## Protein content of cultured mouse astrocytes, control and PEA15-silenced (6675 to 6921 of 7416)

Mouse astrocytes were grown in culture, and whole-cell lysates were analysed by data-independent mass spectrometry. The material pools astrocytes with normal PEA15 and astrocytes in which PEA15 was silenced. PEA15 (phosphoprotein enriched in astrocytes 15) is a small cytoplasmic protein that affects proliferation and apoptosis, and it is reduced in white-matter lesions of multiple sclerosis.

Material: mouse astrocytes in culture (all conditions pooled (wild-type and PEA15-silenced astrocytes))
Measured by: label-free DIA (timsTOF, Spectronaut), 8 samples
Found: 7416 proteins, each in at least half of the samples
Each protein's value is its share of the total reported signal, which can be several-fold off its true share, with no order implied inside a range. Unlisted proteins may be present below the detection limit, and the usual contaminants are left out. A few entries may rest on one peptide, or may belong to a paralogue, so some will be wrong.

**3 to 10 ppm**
gene,accession,protein_name
Abcc10,Q8R4P9,ATP-binding cassette sub-family C member 10
Abhd2,Q9QXM0,Monoacylglycerol lipase ABHD2
Abtb2,Q7TQI7,Ankyrin repeat and BTB/POZ domain-containing protein 2
Adam22,Q9R1V6,Disintegrin and metalloproteinase domain-containing protein 22
Adamts1,P97857,A disintegrin and metalloproteinase with thrombospondin motifs 1
Adarb1,Q91ZS8,Double-stranded RNA-specific editase 1
Adcy3,Q8VHH7,Adenylate cyclase type 3
Adgb,G3UZ78,Androglobin
Adgrb3,Q80ZF8,Adhesion G protein-coupled receptor B3
Adgre1,Q61549,Adhesion G protein-coupled receptor E1
Ahdc1,Q6PAL7,Transcription factor Gibbin
Ak7,Q9D2H2,Adenylate kinase 7
Akap1,O08715,"A-kinase anchor protein 1, mitochondrial"
Alkbh7,Q9D6Z0,"Alpha-ketoglutarate-dependent dioxygenase alkB homolog 7, mitochondrial"
Amn1,B8JKV0,Protein AMN1 homolog
Ankrd52,Q8BTI7,Serine/threonine-protein phosphatase 6 regulatory ankyrin repeat subunit C
Anks1b,Q8BIZ1,Ankyrin repeat and sterile alpha motif domain-containing protein 1B
Arid4b,A2CG63,AT-rich interactive domain-containing protein 4B
Armt1,A6H630,Damage-control phosphatase ARMT1
Atg4a,Q8C9S8,Cysteine protease ATG4A
Atrnl1,Q6A051,Attractin-like protein 1
Bcas1,Q80YN3,Breast carcinoma-amplified sequence 1 homolog
Bicd1,Q8BR07,Protein bicaudal D homolog 1
Bmi1,P25916,Polycomb complex protein BMI-1
Bnip2,O54940,BCL2/adenovirus E1B 19 kDa protein-interacting protein 2
Btk,P35991,Tyrosine-protein kinase BTK
Ca3,P16015,Carbonic anhydrase 3
Caskin1,Q6P9K8,Caskin-1
Caskin2,Q8VHK1,Caskin-2
Cbll1,Q9JIY2,E3 ubiquitin-protein ligase Hakai
Ccdc88c,Q6VGS5,Protein Daple
Ccdc97,Q9DBT3,Coiled-coil domain-containing protein 97
Ccpg1,Q640L3,Cell cycle progression protein 1
Cdc37l1,Q9CZP7,Hsp90 co-chaperone Cdc37-like 1
Cdc42se2,Q8BGH7,CDC42 small effector protein 2
Cdh11,P55288,Cadherin-11
Cdk9,Q99J95,Cyclin-dependent kinase 9
Celsr3,Q91ZI0,Cadherin EGF LAG seven-pass G-type receptor 3
Cenpe,Q6RT24,Centromere-associated protein E
Cep120,Q7TSG1,Centrosomal protein of 120 kDa
Cgnl1,Q6AW69,Cingulin-like protein 1
Chek2,Q9Z265,Serine/threonine-protein kinase Chk2
Chn1,Q91V57,N-chimaerin
Chn2,Q80XD1,Beta-chimaerin
Col15a1,O35206,Collagen alpha-1(XV) chain
Cox18,Q8VC74,"Cytochrome c oxidase assembly protein COX18, mitochondrial"
Cpeb2,Q812E0,Cytoplasmic polyadenylation element-binding protein 2
Cry2,Q9R194,Cryptochrome-2
Ctdspl2,Q8BG15,CTD small phosphatase-like protein 2
Dcun1d3,Q8K0V2,DCN1-like protein 3
Dcun1d5,Q9CXV9,DCN1-like protein 5
Ddx31,Q6NZQ2,ATP-dependent DNA helicase DDX31
Ddx3y,Q62095,ATP-dependent RNA helicase DDX3Y
Dnajb5,O89114,DnaJ homolog subfamily B member 5
Dpf1,Q9QX66,Zinc finger protein neuro-d4
Dph7,Q9CYU6,Diphthine methyltransferase
Dpy19l4,A2AJQ3,Probable C-mannosyltransferase DPY19L4
Edc3,Q8K2D3,Enhancer of mRNA-decapping protein 3
Eif4enif1,Q9EST3,Eukaryotic translation initiation factor 4E transporter
Engase,Q8BX80,Cytosolic endo-beta-N-acetylglucosaminidase
Epb41l4b,Q9JMC8,Band 4.1-like protein 4B
Erg28,Q9ERY9,Ergosterol biosynthetic protein 28 homolog
Esf1,Q3V1V3,ESF1 homolog
Evc2,Q8K1G2,Limbin
Evi2a,P20934,Protein EVI2A
F13a1,Q8BH61,Coagulation factor XIII A chain
Fam221a,Q8C790,Protein FAM221A
Fam241b,Q9D882,Protein FAM241B
Fbxo10,Q7TQF2,F-box only protein 10
Fhip1b,Q3U2I3,FHF complex subunit HOOK-interacting protein 1B
Fhl3,Q9R059,Four and a half LIM domains protein 3
Fkbp5,Q64378,Peptidyl-prolyl cis-trans isomerase FKBP5
Flywch1,Q8CI03,FLYWCH-type zinc finger-containing protein 1
Fn3k,Q9ER35,Fructosamine-3-kinase
Foxo3,Q9WVH4,Forkhead box protein O3
Gan,Q8CA72,Gigaxonin
Gas1,Q01721,Growth arrest-specific protein 1
Ghitm,Q91VC9,Growth hormone-inducible transmembrane protein
Glce,Q9EPS3,D-glucuronyl C5-epimerase
Gnb4,P29387,Guanine nucleotide-binding protein subunit beta-4
Golt1b,Q9CR60,Vesicle transport protein GOT1B
Gpat3,Q8C0N2,Glycerol-3-phosphate acyltransferase 3
Gpr37l1,Q99JG2,G-protein coupled receptor 37-like 1
Grip1,Q925T6,Glutamate receptor-interacting protein 1
Gtf2h1,Q9DBA9,General transcription factor IIH subunit 1
Gtpbp8,Q9CY28,GTP-binding protein 8
Herc2,Q4U2R1,E3 ubiquitin-protein ligase HERC2
Hirip3,Q8BLH7,HIRA-interacting protein 3
Hmg20b,Q9Z104,SWI/SNF-related matrix-associated actin-dependent regulator of chromatin subfamily E member 1-related
Hspbap1,Q8BK58,HSPB1-associated protein 1
Hycc2,Q8C729,Hyccin 2
Ift52,Q62559,Intraflagellar transport protein 52 homolog
Ift80,Q8K057,Intraflagellar transport protein 80 homolog
Ift88,Q61371,Intraflagellar transport protein 88 homolog
Igfbp7,Q61581,Insulin-like growth factor-binding protein 7
Ikzf5,Q8BU00,Zinc finger protein Pegasus
Inpp5b,Q8K337,"Type II inositol 1,4,5-trisphosphate 5-phosphatase"
Ints8,Q80V86,Integrator complex subunit 8
Isg20,Q9JL16,Interferon-stimulated gene 20 kDa protein
Kat2b,Q9JHD1,Histone acetyltransferase KAT2B
Kctd10,Q922M3,BTB/POZ domain-containing adapter for CUL3-mediated RhoA degradation protein 3
Kctd21,Q3URF8,BTB/POZ domain-containing protein KCTD21
Kdm1b,Q8CIG3,Lysine-specific histone demethylase 1B
Kdm5c,P41230,Lysine-specific demethylase 5C
Khdc4,Q3TCX3,KH homology domain-containing protein 4
Kif15,Q6P9L6,Kinesin-like protein KIF15
Klhdc8a,Q91XA8,Kelch domain-containing protein 8A
Klhl11,Q8CE33,Kelch-like protein 11
Kmt2d,Q6PDK2,Histone-lysine N-methyltransferase 2D
Kptn,Q8VCX6,KICSTOR complex protein kaptin
Ksr1,Q61097,Kinase suppressor of Ras 1
Lats1,Q8BYR2,Serine/threonine-protein kinase LATS1
Limk2,O54785,LIM domain kinase 2
Lratd1,Q9D650,Protein LRATD1
Lrig1,P70193,Leucine-rich repeats and immunoglobulin-like domains protein 1
Lrrc75a,Q7TSF4,Leucine-rich repeat-containing protein 75A
Lurap1,Q9D6I9,Leucine rich adaptor protein 1
Mapda,Q80SY6,N6-Methyl-AMP deaminase
Mastl,Q8C0P0,Serine/threonine-protein kinase greatwall
Mb21d2,Q8C525,Nucleotidyltransferase MB21D2
Mcub,Q810S1,"Calcium uniporter regulatory subunit MCUb, mitochondrial"
Med11,Q9D8C6,Mediator of RNA polymerase II transcription subunit 11
Med13,Q5SWW4,Mediator of RNA polymerase II transcription subunit 13
Mid1,O70583,E3 ubiquitin-protein ligase Midline-1
Mlh1,Q9JK91,DNA mismatch repair protein Mlh1
Mon1b,Q8BMQ8,Vacuolar fusion protein MON1 homolog B
Mrm2,Q9CPY0,"rRNA methyltransferase 2, mitochondrial"
Mtcl1,Q3UHU5,Microtubule cross-linking factor 1
Mto1,Q923Z3,"5-taurinomethyluridine-[tRNA] synthase subunit MTO1, mitochondrial"
Mtrf1l,Q8BJU9,"Peptide chain release factor 1-like, mitochondrial"
Mxra8,Q9DBV4,Matrix remodeling-associated protein 8
Naa60,Q9DBU2,N-alpha-acetyltransferase 60
Ncoa6,Q9JL19,Nuclear receptor coactivator 6
Nek8,Q91ZR4,Serine/threonine-protein kinase Nek8
Nfrkb,Q6PIJ4,Nuclear factor related to kappa-B-binding protein
Nicn1,Q9CQM0,Nicolin-1
Nkap,Q9D0F4,NF-kappa-B-activating protein
Nme9,A0A1L1SUL6,Thioredoxin domain-containing protein 6
Nol8,Q3UHX0,Nucleolar protein 8
Notch1,Q01705,Neurogenic locus notch homolog protein 1
Nvl,Q9DBY8,Nuclear valosin-containing protein-like
Oasl1,Q8VI94,2'-5'-oligoadenylate synthase-like protein 1
Ofd1,Q80Z25,Centriole and centriolar satellite protein OFD1
Orai3,Q6P8G8,Protein orai-3
Orc4,O88708,Origin recognition complex subunit 4
Orc5,Q9WUV0,Origin recognition complex subunit 5
Otud7b,B2RUR8,OTU domain-containing protein 7B
Pax6,P63015,Paired box protein Pax-6
Pbx3,O35317,Pre-B-cell leukemia transcription factor 3
Pcmtd1,P59913,Protein-L-isoaspartate O-methyltransferase domain-containing protein 1
Pde3b,Q61409,"cGMP-inhibited 3',5'-cyclic phosphodiesterase 3B"
Pde5a,Q8CG03,"cGMP-specific 3',5'-cyclic phosphodiesterase"
Pgam5,Q8BX10,"Serine/threonine-protein phosphatase PGAM5, mitochondrial"
Phactr4,Q501J7,Phosphatase and actin regulator 4
Phf14,Q9D4H9,PHD finger protein 14
Pja1,O55176,E3 ubiquitin-protein ligase Praja-1
Plaat3,Q8R3U1,Phospholipase A and acyltransferase 3
Plin5,Q8BVZ1,Perilipin-5
Plxdc1,Q91ZV7,Plexin domain-containing protein 1
Plxna2,P70207,Plexin-A2
Pole3,Q9JKP7,DNA polymerase epsilon subunit 3
Polr1a,O35134,DNA-directed RNA polymerase I subunit RPA1
Ppdpf,Q9CR37,Pancreatic progenitor cell differentiation and proliferation factor
Ppp1r11,Q8K1L5,E3 ubiquitin-protein ligase PPP1R11
Ppp1r1a,Q9ERT9,Protein phosphatase 1 regulatory subunit 1A
Ppp3cc,P48455,Serine/threonine-protein phosphatase 2B catalytic subunit gamma isoform
Pqbp1,Q91VJ5,Polyglutamine-binding protein 1
Prelid3a,Q8VE85,PRELI domain containing protein 3A
Prkar1b,P12849,cAMP-dependent protein kinase type I-beta regulatory subunit
Prkrip1,Q9CWV6,PRKR-interacting protein 1
Prrc2b,Q7TPM1,Protein PRRC2B
Ptp4a1,Q63739,Protein tyrosine phosphatase type IVA 1
Ptpn14,Q62130,Tyrosine-protein phosphatase non-receptor type 14
Q8R3Y5,Q8R3Y5,Uncharacterized protein C19orf47 homolog
Q91WD4,Q91WD4,UPF0415 protein C7orf25 homolog
Q922M7,Q922M7,Ashwin
Q9DAY5,Q9DAY5,UPF0669 protein C6orf120 homolog
Rabac1,Q9Z0S9,Prenylated Rab acceptor protein 1
Rabl3,Q9D4V7,Rab-like protein 3
Rad51,Q08297,DNA repair protein RAD51 homolog 1
Radil,Q69Z89,Ras-associating and dilute domain-containing protein
Rbm45,Q8BHN5,RNA-binding protein 45
Rbpms,Q9WVB0,RNA-binding protein with multiple splicing
Rfx5,Q9JL61,DNA-binding protein Rfx5
Rgp1,Q8BHT7,RAB6A-GEF complex partner protein 2
Rhbdf1,Q6PIX5,Inactive rhomboid protein 1
Rhobtb3,Q9CTN4,Rho-related BTB domain-containing protein 3
Ric1,Q69ZJ7,Guanine nucleotide exchange factor subunit RIC1
Riok2,Q9CQS5,Serine/threonine-protein kinase RIO2
Rnf123,Q5XPI3,E3 ubiquitin-protein ligase RNF123
Rnf34,Q99KR6,E3 ubiquitin-protein ligase RNF34
Rrp36,Q3UFY0,Ribosomal RNA processing protein 36 homolog
Scaf4,Q7TSH6,SR-related and CTD-associated factor 4
Senp7,Q8BUH8,Sentrin-specific protease 7
Sgpp1,Q9JI99,Sphingosine-1-phosphate phosphatase 1
Sharpin,Q91WA6,Sharpin
Shc3,Q61120,SHC-transforming protein 3
Sipa1l1,Q8C0T5,Signal-induced proliferation-associated 1-like protein 1
Slc25a33,Q3TZX3,Solute carrier family 25 member 33
Slc41a3,Q921R8,Solute carrier family 41 member 3
Smg7,Q5RJH6,Nonsense-mediated mRNA decay factor SMG7
Snip1,Q8BIZ6,Smad nuclear-interacting protein 1
Snx30,Q8CE50,Sorting nexin-30
Srcin1,Q9QWI6,SRC kinase signaling inhibitor 1
St3gal4,Q91Y74,"CMP-N-acetylneuraminate-beta-galactosamide-alpha-2,3-sialyltransferase 4"
Steap4,Q923B6,Metalloreductase STEAP4
Strada,Q3UUJ4,STE20-related kinase adapter protein alpha
Stx17,Q9D0I4,Syntaxin-17
Sugp2,Q8CH09,SURP and G-patch domain-containing protein 2
Taf7,Q9R1C0,Transcription initiation factor TFIID subunit 7
Tbc1d22a,Q8R5A6,TBC1 domain family member 22A
Tgfb3,P17125,Transforming growth factor beta-3 proprotein
Tlk1,Q8C0V0,Serine/threonine-protein kinase tousled-like 1
Tlr9,Q9EQU3,Toll-like receptor 9
Tmem231,Q3U284,Transmembrane protein 231
Tmf1,B9EKI3,TATA element modulatory factor
Tnc,Q80YX1,Tenascin
Tnfrsf10b,Q9QZM4,Tumor necrosis factor receptor superfamily member 10B
Tprn,A2AI08,Taperin
Trak1,Q6PD31,Trafficking kinesin-binding protein 1
Trps1,Q925H1,Zinc finger transcription factor Trps1
Ttc12,Q8BW49,Tetratricopeptide repeat protein 12
Ttc34,Q8C0Q3,Tetratricopeptide repeat protein 34
Tti1,Q91V83,TELO2-interacting protein 1 homolog
Ttk,P35761,Dual specificity protein kinase TTK
Tubgcp5,Q8BKN5,Gamma-tubulin complex component 5
Tyw3,Q8BSA9,tRNA wybutosine-synthesizing protein 3 homolog
Ubl5,Q9EPV8,Ubiquitin-like protein 5
Ufsp1,Q9CZP0,Ufm1-specific protease 1
Uhrf1,Q8VDF2,E3 ubiquitin-protein ligase UHRF1
Usp16,Q99LG0,Ubiquitin carboxyl-terminal hydrolase 16
Usp2,O88623,Ubiquitin carboxyl-terminal hydrolase 2
Usp6nl,Q80XC3,USP6 N-terminal-like protein
Vangl1,Q80Z96,Vang-like protein 1
Vasn,Q9CZT5,Vasorin
Vmac,Q8BP01,Vimentin-type intermediate filament-associated coiled-coil protein
Wasf1,Q8R5H6,Actin-binding protein WASF1
Wdhd1,P59328,WD repeat and HMG-box DNA-binding protein 1
Yeats2,Q3TUF7,YEATS domain-containing protein 2
Yrdc,Q3U5F4,Threonylcarbamoyl-AMP synthase
Ythdf1,P59326,YTH domain-containing family protein 1
Zbtb14,Q08376,Zinc finger and BTB domain-containing protein 14
Zbtb33,Q8BN78,Transcriptional regulator Kaiso
Zeb1,Q64318,Zinc finger E-box-binding homeobox 1
Zfand5,O88878,AN1-type zinc finger protein 5
Zfyve27,Q3TXX3,Protrudin
Znf629,Q6A085,Zinc finger protein 629